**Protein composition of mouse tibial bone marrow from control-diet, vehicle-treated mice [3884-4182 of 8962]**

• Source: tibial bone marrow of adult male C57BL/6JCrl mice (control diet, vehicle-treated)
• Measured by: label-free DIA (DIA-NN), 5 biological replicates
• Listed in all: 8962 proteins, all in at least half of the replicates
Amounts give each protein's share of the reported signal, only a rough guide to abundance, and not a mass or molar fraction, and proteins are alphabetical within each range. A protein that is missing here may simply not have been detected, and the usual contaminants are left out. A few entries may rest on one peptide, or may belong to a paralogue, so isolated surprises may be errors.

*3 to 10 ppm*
• Abcd3
• Acadsb
• Acbd5
• Acy3
• Afg3l1
• Agfg2
• Akr1c19
• Aldh1b1
• Amz2
• Ankrd28
• Arb2a
• Arhgap6
• Arid1b
• Arid4a
• Aspn
• Atf7
• Atrx
• Bdh1
• Blm
• Bloc1s2
• Bms1
• Bysl
• C1qb
• C8a
• C8g
• Camkk2
• Ccdc12
• Ccnb2
• Cd86
• Cd93
• Cdc16
• Cdk19
• Cdk5rap3
• Cenpe
• Cln5
• Clpx
• Cmah
• Cmtm7
• Cnot10
• Cog1
• Cog7
• Col12a1
• Col2a1
• Commd5
• Cryz
• Cryzl2
• Csad
• Csf1r
• Csnk1d
• Csnk1g3
• Cxcl12
• Cxcr2
• Dapk2
• Dctn5
• Dcun1d2
• Dcun1d5
• Ddx54
• Dennd5a
• Dhodh
• Dhx16
• Dlg1
• Dpp8
• Dus3l
• Eif1ad
• Eif2b5
• Eipr1
• Eloa
• Elp2
• Eml3
• Engase
• Epb41l1
• Erlin1
• Exosc1
• Exosc4
• Exosc9
• Ezh2
• F2rl2
• Fah
• Fbxo3
• Fn3k
• Fnbp4
• Fndc3a
• Fnta
• Fuca1
• Galc
• Gale
• Galm
• Gcc2
• Gipc1
• Gnl1
• Golm1
• Gpc1
• Gpnmb
• Gstk1
• Gtf2a2
• Guk1
• H2-DMa
• Hexim1
• Hirip3
• Hist2h2aa1
• Hmg20b
• Hscb
• Hspa1l
• Idi1
• Ifitm2
• Ifitm6
• Ighv1-81
• Igkv12-44
• Igkv14-111
• Igsf6
• Il1rn
• Inf2
• Ints8
• Ints9
• Itgav
• Itprip
• Itsn1
• Ivns1abp
• Khnyn
• Klf13
• Lactb2
• Lama5
• Las1l
• Ldlrap1
• Lrch3
• Lsm1
• Ly6g6f
• Maea
• Man1a1
• Marf1
• Masp2
• Mbd3
• Mdc1
• Med10
• Med16
• Med27
• Mepce
• Mettl13
• Mettl16
• Mfap1a/Mfap1b
• Mfap5
• Mgat1
• Mpig6b
• Mrpl39
• Mrpl4
• Mrpl40
• Mrps14
• Mrps18a
• Mrps28
• Mrps5
• mt-Nd3
• Mtatp6
• Mthfd2
• Myo5a
• Nadk2
• Nanp
• Nelfcd
• Nfic
• Nipbl
• Noc3l
• Nol10
• Nop9
• Nras
• Nt5dc1
• Nt5dc2
• Nup58
• Odf2
• Oga
• Or10a3
• Otud4
• Paf1
• Palld
• Pcf11
• Pcif1
• Pcyox1l
• Pecam1
• Pecr
• Pgap1
• Phkb
• Phkg2
• Pik3cd
• Pik3r4
• Pip5k1c
• Pithd1
• Plekha2
• Plscr3
• Plxnb2
• Pno1
• Pofut1
• Pole
• Polr2d
• Polr2h
• Polr2l
• Pop1
• Ppa2
• Ppan
• Ppil3
• Ppm1f
• Ppp1r9b
• Ppp3cb
• Prkdc
• Prrc2b
• Prune1
• Ptp4a1
• Ptpn2
• Ptpn23
• Pus1
• Pwp2
• Pxk
• Qrich1
• Rab24
• Rabep2
• Rabggta
• Rabggtb
• Rb1
• Rcc1l
• Rflnb
• Rfx1
• Rhot1
• Rmdn1
• Rpap3
• Rpl7l1
• Rprd2
• Rrp15
• Rrp9
• Rtf1
• Runx1
• Saa4
• Samd1
• Scrn2
• Sec24a
• Sema4b
• Sephs2
• Serpina6
• Setdb1
• Sh2d3c
• Sla
• Slc43a3
• Slx9
• Smndc1
• Snx27
• Spryd4
• Srd5a3
• Ssbp3
• Stap1
• Steep1
• Stx17
• Synpo2
• Taf6l
• Tapbpl
• Tapt1
• Tax1bp3
• Tbc1d2b
• Tbk1
• Tbrg4
• Tcaf2
• Tex10
• Tgfb1i1
• Tha1
• Timm21
• Tkfc
• Tmcc2
• Tmem123
• Tmem160
• Tmem167a
• Tmem38a
• Tmx2
• Tomm6
• Tpx2
• Trappc1
• Trappc9
• Trex1
• Trim21
• Trim56
• Tubgcp2
• Txndc15
• Ubac1
• Ubr1
• Ubr7
• Ubxn6
• Uchl1
• Unc45a
• Usp32
• Usp33
• Vps11
• Vps28
• Vrk2
• Vwa8
• Wapl
• Washc1
• Wdr3
• Wdr33
• Wwp2
• Xrn1
• Ythdc1
• Zc3h11a
• Zfand2b
• Znf22
• Znfx1